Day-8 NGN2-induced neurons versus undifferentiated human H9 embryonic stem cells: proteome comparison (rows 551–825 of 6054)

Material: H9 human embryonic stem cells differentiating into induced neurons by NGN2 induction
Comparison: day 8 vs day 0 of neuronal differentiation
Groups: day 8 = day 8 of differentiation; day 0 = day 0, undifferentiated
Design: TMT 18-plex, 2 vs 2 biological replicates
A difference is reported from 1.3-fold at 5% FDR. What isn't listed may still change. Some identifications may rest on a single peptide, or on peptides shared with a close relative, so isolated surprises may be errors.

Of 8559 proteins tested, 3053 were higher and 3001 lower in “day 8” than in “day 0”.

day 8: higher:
DYNC1I1 (Cytoplasmic dynein 1 intermediate chain 1): 7×, q=1e-06; PDLIM4 (PDZ and LIM domain protein 4): 7×, q=2e-08; AMIGO1 (Amphoterin-induced protein 1): 7×, q=1e-08; MYO18A (Unconventional myosin-XVIIIa): 7×, q=1e-08; NID2 (Nidogen-2): 7×, q=8e-08; RAB8B (Ras-related protein Rab-8B): 7×, q=8e-09; DCC (Netrin receptor DCC): 7×, q=4e-07; KLHDC8A (Kelch domain-containing protein 8A): 6.9×, q=4e-08; DET1 (DET1 homolog): 6.9×, q=4e-08; GALNT5 (Polypeptide N-acetylgalactosaminyltransferase 5): 6.9×, q=1e-07; DOCK6 (Dedicator of cytokinesis protein 6): 6.9×, q=6e-09; MAP2 (Microtubule-associated protein 2): 6.9×, q=1e-08; TOM1L2 (TOM1-like protein 2): 6.8×, q=4e-08.
GABBR1 (Gamma-aminobutyric acid type B receptor subunit 1): 6.8×, q=3e-07; RAPGEF5 (Rap guanine nucleotide exchange factor 5): 6.8×, q=9e-09; MYH1 (Myosin-1): 6.8×, q=5e-07; PPP1R14A (Protein phosphatase 1 regulatory subunit 14A): 6.7×, q=9e-08; SOX6 (Transcription factor SOX-6): 6.7×, q=8e-08; MAB21L1 (Putative nucleotidyltransferase MAB21L1): 6.7×, q=6e-08; CALM3 (Calmodulin-3): 6.7×, q=3e-07; TUBB3 (Tubulin beta-3 chain): 6.7×, q=1e-08; ZNF185 (Zinc finger protein 185): 6.7×, q=1e-07; NIPSNAP3A (Protein NipSnap homolog 3A): 6.6×, q=6e-09; ITGA7 (Integrin alpha-7): 6.6×, q=1e-08; ST3GAL3 (CMP-N-acetylneuraminate-beta-1,4-galactoside alpha-2,3-sialyltransferase): 6.5×, q=1e-07; RTN1 (Reticulon-1): 6.5×, q=1e-07.
SARM1 (NAD(+) hydrolase SARM1): 6.5×, q=2e-08; TRIM36 (E3 ubiquitin-protein ligase TRIM36): 6.5×, q=7e-09; CADM2 (Cell adhesion molecule 2): 6.5×, q=2e-07; BRSK1 (Serine/threonine-protein kinase BRSK1): 6.5×, q=9e-08; CHRD (Chordin): 6.5×, q=5e-07; DPYD (Dihydropyrimidine dehydrogenase [NADP(+)]): 6.5×, q=8e-08; FIGN (Fidgetin): 6.5×, q=8e-09; MAPK8IP3 (C-Jun-amino-terminal kinase-interacting protein 3): 6.4×, q=4e-07; CDH13 (Cadherin-13): 6.4×, q=3e-07; FBXO4 (F-box only protein 4): 6.4×, q=5e-08; SYNJ1 (Synaptojanin-1): 6.4×, q=9e-09; DNAJC6 (Auxilin): 6.4×, q=1e-08; NFASC (Neurofascin): 6.4×, q=4e-08.
ARHGAP6 (Rho GTPase-activating protein 6): 6.3×, q=9e-08; RAI1 (Retinoic acid-induced protein 1): 6.3×, q=2e-08; AFAP1 (Actin filament-associated protein 1): 6.3×, q=2e-07; CKB (Creatine kinase B-type): 6.3×, q=7e-09; SRGAP3 (SLIT-ROBO Rho GTPase-activating protein 3): 6.3×, q=1e-08; MYO7A (Unconventional myosin-VIIa): 6.3×, q=7e-08; RTN4RL1 (Reticulon-4 receptor-like 1): 6.3×, q=2e-07; ACTN4 (Alpha-actinin-4): 6.3×, q=7e-09; FAM219A (Protein FAM219A): 6.2×, q=6e-08; EPM2A (Laforin): 6.2×, q=2e-07; ANKRD44 (Serine/threonine-protein phosphatase 6 regulatory ankyrin repeat subunit B): 6.2×, q=2e-06; SERPINI1 (Neuroserpin): 6.1×, q=7e-09; GPC2 (Glypican-2): 6.1×, q=6e-08.
NCAM1 (Neural cell adhesion molecule 1): 6.1×, q=1e-08; OBSCN (Obscurin): 6.1×, q=3e-07; H6PD (GDH/6PGL endoplasmic bifunctional protein): 6.1×, q=3e-08; STMN2 (Stathmin-2): 6.1×, q=3e-07; MARCKS (Myristoylated alanine-rich C-kinase substrate): 6.1×, q=1e-07; PTGR3 (Prostaglandin reductase 3): 6.1×, q=1e-08; ZNF385A (Zinc finger protein 385A): 6.1×, q=8e-09; SETBP1 (SET-binding protein): 6.1×, q=1e-07; GXYLT2 (Glucoside xylosyltransferase 2): 6.1×, q=4e-08; TCEAL1 (Transcription elongation factor A protein-like 1): 6×, q=6e-07; TGFB1 (Transforming growth factor beta-1 proprotein): 6×, q=2e-06; SESN3 (Sestrin-3): 6×, q=1e-07; CRYL1 (Lambda-crystallin homolog): 6×, q=7e-07.
ABHD6 (Monoacylglycerol lipase ABHD6): 6×, q=3e-08; CHCHD6 (MICOS complex subunit MIC25): 6×, q=4e-06; NCAM2 (Neural cell adhesion molecule 2): 6×, q=2e-08; GGACT (Gamma-glutamylaminecyclotransferase): 6×, q=3e-07; SYNE1 (Nesprin-1): 5.9×, q=8e-09; FBXL17 (F-box/LRR-repeat protein 17): 5.9×, q=2e-08; PCDHGB6 (Protocadherin gamma-B6): 5.9×, q=4e-08; SLC66A2 (Solute carrier family 66 member 2): 5.9×, q=3e-08; SLC25A20 (Mitochondrial carnitine/acylcarnitine carrier protein): 5.9×, q=2e-08; ACTB (Isoform of P60709, Actin, cytoplasmic 1): 5.9×, q=7e-09; STS (Steryl-sulfatase): 5.9×, q=5e-08; ALDH5A1 (Succinate-semialdehyde dehydrogenase, mitochondrial): 5.9×, q=1e-08; NOL4L (Isoform of Q96MY1, Nucleolar protein 4-like): 5.9×, q=1e-06.
MTUS2 (Microtubule-associated tumor suppressor candidate 2): 5.9×, q=7e-07; PABIR2 (PABIR family member 2): 5.9×, q=7e-08; HSPA12A (Heat shock 70 kDa protein 12A): 5.9×, q=8e-09; CBFA2T2 (Protein CBFA2T2): 5.8×, q=1e-08; C2CD2L (Phospholipid transfer protein C2CD2L): 5.8×, q=1e-07; PEX19 (Peroxisomal biogenesis factor 19): 5.8×, q=8e-08; PNPLA8 (Calcium-independent phospholipase A2-gamma): 5.8×, q=1e-07; CORO1C (Coronin-1C): 5.8×, q=1e-08; LMBRD2 (G-protein coupled receptor-associated protein LMBRD2): 5.8×, q=3e-07; PCLO (Protein piccolo): 5.8×, q=8e-08; E2F1 (Transcription factor E2F1): 5.8×, q=6e-07; ARHGAP9 (Rho GTPase-activating protein 9): 5.7×, q=9e-08; EPB41 (Protein 4.1): 5.7×, q=3e-08.
CRELD1 (Protein disulfide isomerase CRELD1): 5.7×, q=5e-07; GNS (N-acetylglucosamine-6-sulfatase): 5.7×, q=1e-08; ABHD14A-ACY1 (ABHD14A-ACY1 readthrough, N-acyl-L-amino-acid amidohydrolase): 5.7×, q=2e-08; HSD17B8 ((3R)-3-hydroxyacyl-CoA dehydrogenase): 5.7×, q=3e-08; EVL (Ena/VASP-like protein): 5.7×, q=1e-07; ENTPD5 (Nucleoside diphosphate phosphatase ENTPD5): 5.7×, q=2e-07; ZNF800 (Zinc finger protein 800): 5.7×, q=2e-07; PHF21B (PHD finger protein 21B): 5.6×, q=2e-07; APPL2 (DCC-interacting protein 13-beta): 5.6×, q=2e-08; NRXN2 (Neurexin-2): 5.6×, q=3e-08; APMAP (Adipocyte plasma membrane-associated protein): 5.6×, q=8e-09; CD47 (Leukocyte surface antigen CD47): 5.6×, q=8e-09; ZFTA (Zinc finger translocation-associated protein): 5.6×, q=4e-08.
GARNL3 (GTPase-activating Rap/Ran-GAP domain-like protein 3): 5.6×, q=2e-07; ULBP3 (UL16-binding protein 3): 5.6×, q=6e-07; CRPPA (D-ribitol-5-phosphate cytidylyltransferase): 5.6×, q=4e-08; CRAT (Carnitine O-acetyltransferase): 5.6×, q=8e-08; FAM110A (Protein FAM110A): 5.6×, q=5e-07; SNCG (Gamma-synuclein): 5.5×, q=2e-07; STX1B (Syntaxin-1B): 5.5×, q=4e-08; CBX8 (Chromobox protein homolog 8): 5.5×, q=2e-08; PDE1C (Dual specificity calcium/calmodulin-dependent 3',5'-cyclic nucleotide phosphodiesterase 1C): 5.5×, q=4e-06; PPP1R3E (Protein phosphatase 1 regulatory subunit 3E): 5.5×, q=5e-07; GSTM2 (Glutathione S-transferase Mu 2): 5.5×, q=8e-09; FLRT3 (Leucine-rich repeat transmembrane protein FLRT3): 5.4×, q=6e-07; ATL1 (Atlastin-1): 5.4×, q=8e-09.
HGSNAT (Heparan-alpha-glucosaminide N-acetyltransferase): 5.4×, q=2e-05; SEMA4F (Semaphorin-4F): 5.4×, q=6e-06; TANC2 (Protein TANC2): 5.4×, q=2e-08; CLMN (Calmin): 5.4×, q=2e-08; LAMB1 (Laminin subunit beta-1): 5.4×, q=2e-08; TRADD (Tumor necrosis factor receptor type 1-associated DEATH domain protein): 5.4×, q=1e-06; HECW2 (E3 ubiquitin-protein ligase HECW2): 5.4×, q=4e-08; DENND1B (DENN domain-containing protein 1B): 5.4×, q=5e-06; MELTF (Melanotransferrin): 5.4×, q=2e-07; FAM89A (Protein FAM89A): 5.4×, q=3e-07; STXBP5L (Syntaxin-binding protein 5-like): 5.4×, q=5e-08; CFL2 (Cofilin-2): 5.4×, q=4e-08; ABCA3 (Phospholipid-transporting ATPase ABCA3): 5.3×, q=2e-08.
SIX2 (Homeobox protein SIX2): 5.3×, q=3e-07; THSD7B (Thrombospondin type-1 domain-containing protein 7B): 5.3×, q=6e-06; PREX1 (Phosphatidylinositol 3,4,5-trisphosphate-dependent Rac exchanger 1 protein): 5.3×, q=2e-08; HDAC6 (Protein deacetylase HDAC6): 5.3×, q=2e-08; SIRT2 (NAD-dependent protein deacetylase sirtuin-2): 5.3×, q=4e-08; PTGS2 (Prostaglandin G/H synthase 2): 5.3×, q=9e-07; WFIKKN1 (WAP, Kazal, immunoglobulin, Kunitz and NTR domain-containing protein 1): 5.2×, q=2e-06.

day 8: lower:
FOXO1 (Forkhead box protein O1): 5.9×, q=2e-08; TACC3 (Transforming acidic coiled-coil-containing protein 3): 5.9×, q=7e-09; KIF14 (Kinesin-like protein KIF14): 5.9×, q=7e-09; PSRC1 (Proline/serine-rich coiled-coil protein 1): 5.8×, q=1e-07; AIFM2 (Ferroptosis suppressor protein 1): 5.8×, q=7e-07; RAD54L (DNA repair and recombination protein RAD54-like): 5.8×, q=2e-07; THBS1 (Thrombospondin-1): 5.8×, q=2e-08; TTLL4 (Tubulin monoglutamylase TTLL4): 5.8×, q=8e-09; AP1G2 (AP-1 complex subunit gamma-like 2): 5.8×, q=4e-07; PHC1 (Polyhomeotic-like protein 1): 5.7×, q=1e-08; CA14 (Carbonic anhydrase 14): 5.7×, q=8e-09; WDR43 (WD repeat-containing protein 43): 5.7×, q=1e-08; ESPN (Espin): 5.7×, q=1e-06; ABCF1 (ATP-binding cassette sub-family F member 1): 5.7×, q=4e-08; TAP1 (Antigen peptide transporter 1): 5.7×, q=5e-07; IRF4 (Interferon regulatory factor 4): 5.7×, q=6e-06; FHOD1 (FH1/FH2 domain-containing protein 1): 5.7×, q=8e-09; NLN (Neurolysin, mitochondrial): 5.7×, q=8e-09; AKNA (Microtubule organization protein AKNA): 5.7×, q=6e-08; MYBBP1A (Myb-binding protein 1A): 5.6×, q=7e-08; ARAP1 (Arf-GAP with Rho-GAP domain, ANK repeat and PH domain-containing protein 1): 5.6×, q=1e-08; CDK18 (Cyclin-dependent kinase 18): 5.6×, q=3e-07; DDX47 (Probable ATP-dependent RNA helicase DDX47): 5.6×, q=3e-08; LRRC59 (Leucine-rich repeat-containing protein 59): 5.6×, q=9e-09.
CBS (Cystathionine beta-synthase): 5.6×, q=1e-08; POLRMT (DNA-directed RNA polymerase, mitochondrial): 5.6×, q=8e-09; CEBPZ (CCAAT/enhancer-binding protein zeta): 5.6×, q=2e-07; JARID2 (Protein Jumonji): 5.6×, q=1e-08; NBEAL2 (Neurobeachin-like protein 2): 5.6×, q=5e-08; AGMAT (Guanidino acid hydrolase, mitochondrial): 5.6×, q=9e-07; MYORG (Myogenesis-regulating glycosidase): 5.6×, q=5e-07; SYDE1 (Rho GTPase-activating protein SYDE1): 5.6×, q=6e-08; MAPK6 (Mitogen-activated protein kinase 6): 5.5×, q=1e-08; NOL10 (Nucleolar protein 10): 5.5×, q=1e-08; C1GALT1 (Glycoprotein-N-acetylgalactosamine 3-beta-galactosyltransferase 1): 5.5×, q=2e-08; CAPG (Macrophage-capping protein): 5.5×, q=1e-08; MAN2A1 (Alpha-mannosidase 2): 5.5×, q=8e-09; ZNF217 (Zinc finger protein 217): 5.5×, q=8e-09; TMT1A (Thiol S-methyltransferase TMT1A): 5.5×, q=2e-08; LDB2 (LIM domain-binding protein 2): 5.5×, q=8e-08; ANLN (Anillin): 5.4×, q=9e-09; TUB (Tubby protein homolog): 5.4×, q=9e-07; SLC19A1 (Reduced folate transporter): 5.4×, q=6e-08; SEMA6A (Semaphorin-6A): 5.4×, q=9e-09; LSR (Lipolysis-stimulated lipoprotein receptor): 5.4×, q=1e-06; APOE (Apolipoprotein E): 5.4×, q=9e-09; IGSF21 (Immunoglobulin superfamily member 21): 5.4×, q=9e-07; CCND1 (G1/S-specific cyclin-D1): 5.4×, q=2e-07.
NOA1 (Nitric oxide-associated protein 1): 5.4×, q=1e-08; PDE5A (cGMP-specific 3',5'-cyclic phosphodiesterase): 5.4×, q=9e-09; STK26 (Serine/threonine-protein kinase 26): 5.4×, q=2e-08; UTP20 (Small subunit processome component 20 homolog): 5.3×, q=2e-08; KIF2C (Kinesin-like protein KIF2C): 5.3×, q=8e-08; NSG1 (Neuronal vesicle trafficking-associated protein 1): 5.3×, q=2e-06; KNOP1 (Lysine-rich nucleolar protein 1): 5.3×, q=9e-09; ARHGAP27 (Rho GTPase-activating protein 27): 5.3×, q=2e-06; PTPN14 (Tyrosine-protein phosphatase non-receptor type 14): 5.3×, q=1e-06; NPTX1 (Neuronal pentraxin-1): 5.2×, q=1e-06; USP36 (Ubiquitin carboxyl-terminal hydrolase 36): 5.2×, q=1e-07; MAGEA4 (Melanoma-associated antigen 4): 5.2×, q=4e-06; DNAJB6 (DnaJ homolog subfamily B member 6): 5.2×, q=4e-08; ZIC2 (Zinc finger protein ZIC 2): 5.2×, q=3e-07; SRPK1 (SRSF protein kinase 1): 5.2×, q=9e-09; PRKCZ (Protein kinase C zeta type): 5.2×, q=1e-08; SLC6A15 (Sodium-dependent neutral amino acid transporter B(0)AT2): 5.1×, q=2e-08; CA2 (Carbonic anhydrase 2): 5.1×, q=6e-07; NOP10 (H/ACA ribonucleoprotein complex subunit 3): 5.1×, q=3e-07; NPAT (Protein NPAT): 5.1×, q=2e-08; WWC2 (Protein WWC2): 5.1×, q=6e-08; MOCOS (Molybdenum cofactor sulfurase): 5.1×, q=2e-08; C12orf60 (Uncharacterized protein C12orf60): 5×, q=7e-07; RAB20 (Ras-related protein Rab-20): 5×, q=1e-06.
ZNF93 (Zinc finger protein 93): 5×, q=1e-07; FAM111A (Serine protease FAM111A): 5×, q=9e-08; EHD4 (EH domain-containing protein 4): 5×, q=1e-08; RRBP1 (Ribosome-binding protein 1): 5×, q=1e-08; ARHGAP19 (Rho GTPase-activating protein 19): 4.9×, q=6e-08; TCERG1 (Transcription elongation regulator 1): 4.9×, q=1e-07; ENPP1 (Ectonucleotide pyrophosphatase/phosphodiesterase family member 1): 4.9×, q=1e-08; DTL (Denticleless protein homolog): 4.9×, q=5e-08; CNN2 (Calponin-2): 4.9×, q=3e-07; MTFR2 (Mitochondrial fission regulator 2): 4.9×, q=1e-05; EIF2S2 (Eukaryotic translation initiation factor 2 subunit 2): 4.9×, q=2e-08; APOL2 (Apolipoprotein L2): 4.9×, q=1e-06; KIF23 (Kinesin-like protein KIF23): 4.9×, q=1e-08; FBL (rRNA 2'-O-methyltransferase fibrillarin): 4.9×, q=1e-06; ARFGEF3 (Brefeldin A-inhibited guanine nucleotide-exchange protein 3): 4.9×, q=4e-08; UTP15 (U3 small nucleolar RNA-associated protein 15 homolog): 4.9×, q=2e-08; PFKP (ATP-dependent 6-phosphofructokinase, platelet type): 4.8×, q=1e-08; TTYH1 (Protein tweety homolog 1): 4.8×, q=2e-06; SPOUT1 (28S rRNA (uridine-N(3))-methyltransferase): 4.8×, q=3e-07; RHBDF2 (Inactive rhomboid protein 2): 4.8×, q=7e-06; PLEKHH1 (Pleckstrin homology domain-containing family H member 1): 4.8×, q=3e-06; ZNF836 (Zinc finger protein 836): 4.7×, q=3e-05; RIOK1 (Serine/threonine-protein kinase RIO1): 4.7×, q=1e-08; CLU (Clusterin): 4.7×, q=1e-07.
ZNF670 (Zinc finger protein 670): 4.7×, q=1e-05; RBM19 (Probable RNA-binding protein 19): 4.7×, q=2e-08; TFB1M (Dimethyladenosine transferase 1, mitochondrial): 4.7×, q=7e-08; PLTP (Phospholipid transfer protein): 4.7×, q=9e-08; GPC3 (Glypican-3): 4.7×, q=6e-07; CCDC14 (Coiled-coil domain-containing protein 14): 4.7×, q=2e-05; LHFPL2 (LHFPL tetraspan subfamily member 2 protein): 4.7×, q=1e-07; DOCK2 (Dedicator of cytokinesis protein 2): 4.7×, q=3e-08; ECT2 (Protein ECT2): 4.7×, q=1e-08; KRAS (GTPase KRas): 4.7×, q=4e-08; NUP153 (Nuclear pore complex protein Nup153): 4.6×, q=1e-08; DSE (Dermatan-sulfate epimerase): 4.6×, q=4e-08; PDCD11 (Protein RRP5 homolog): 4.6×, q=3e-08; EIF2S3 (Eukaryotic translation initiation factor 2 subunit 3): 4.6×, q=2e-08; RRP1 (Ribosomal RNA processing protein 1 homolog A): 4.6×, q=5e-07; C1orf226 (Uncharacterized protein C1orf226): 4.6×, q=1e-07; NAT2 (Arylamine N-acetyltransferase 2): 4.6×, q=2e-05; ZC3HAV1 (Zinc finger CCCH-type antiviral protein 1): 4.6×, q=1e-08; CDC42EP3 (Cdc42 effector protein 3): 4.6×, q=6e-08; ZNRD2 (Protein ZNRD2): 4.6×, q=5e-07; DCP2 (m7GpppN-mRNA hydrolase): 4.6×, q=9e-08; PLAAT3 (Phospholipase A and acyltransferase 3): 4.6×, q=4e-07; CDC7 (Cell division cycle 7-related protein kinase): 4.6×, q=2e-07; HERC5 (E3 ISG15--protein ligase HERC5): 4.6×, q=5e-08.
LITAF (Lipopolysaccharide-induced tumor necrosis factor-alpha factor): 4.6×, q=3e-07; NOL6 (Nucleolar protein 6): 4.6×, q=1e-08; PLIN2 (Perilipin-2): 4.5×, q=9e-08; PRORP (Mitochondrial ribonuclease P catalytic subunit): 4.5×, q=1e-08; FOXA3 (Hepatocyte nuclear factor 3-gamma): 4.5×, q=2e-05; KPNA2 (Importin subunit alpha-1): 4.5×, q=2e-08; AFAP1L2 (Actin filament-associated protein 1-like 2): 4.5×, q=1e-06; DEPDC1 (DEP domain-containing protein 1A): 4.5×, q=5e-07; SKA3 (Spindle and kinetochore-associated protein 3): 4.5×, q=1e-08; ZNF106 (Zinc finger protein 106): 4.5×, q=2e-08; STX3 (Syntaxin-3): 4.5×, q=1e-07; NOL11 (Nucleolar protein 11): 4.5×, q=4e-08; FAR1 (Fatty acyl-CoA reductase 1): 4.4×, q=1e-08; UGP2 (UTP--glucose-1-phosphate uridylyltransferase): 4.4×, q=1e-08; FSTL1 (Follistatin-related protein 1): 4.4×, q=3e-08; TARBP1 (tRNA (guanosine(18)-2'-O)-methyltransferase TARBP1): 4.4×, q=4e-06; CRABP1 (Cellular retinoic acid-binding protein 1): 4.4×, q=2e-08; AK7 (Adenylate kinase 7): 4.4×, q=0.0002.